Sitosterol

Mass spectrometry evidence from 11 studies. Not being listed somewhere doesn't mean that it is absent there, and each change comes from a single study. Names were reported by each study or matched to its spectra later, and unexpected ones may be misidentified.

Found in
  blood plasma (Homo sapiens); 2 studies
  liver (Homo sapiens); 1 study
  feces (Homo sapiens); 1 study
  embryo (Hordeum vulgare); 1 study
  small intestine contents (Mus musculus); 1 study
  blood plasma (Mus musculus); 1 study
  feces (Mus musculus); 1 study
  blood serum (Mus musculus); 1 study
  liver (Rattus norvegicus); 1 study
  shoot (Zea mays); 1 study
  feces (microbial community with Homo sapiens); 1 study

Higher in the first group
  cirrhosis vs normal liver histology [blood plasma from adult patients undergoing surgery]: 1.9x (n=20)
  age 24 months vs birth [feces of infants and young children]: 37x (n=40)

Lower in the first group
  specific-pathogen-free microbiota vs germ-free [feces of adult C57BL/6 mice]: 2.2x (n=6)